**GGT7 Gamma-glutamyltransferase 7 in Chlorocebus sabaeus**

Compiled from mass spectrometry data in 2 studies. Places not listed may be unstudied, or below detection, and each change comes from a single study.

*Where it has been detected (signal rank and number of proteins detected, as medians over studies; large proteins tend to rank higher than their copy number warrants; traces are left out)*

Vero E6 cells  no. 2000 of 4000 (1 study)
Vero E6 cells (Chlorocebus sabaeus with Severe acute respiratory syndrome coronavirus 2)  no. 2600 of 4300 (1 study)
COS-7 cells  no. 4200 of 7900 (1 study)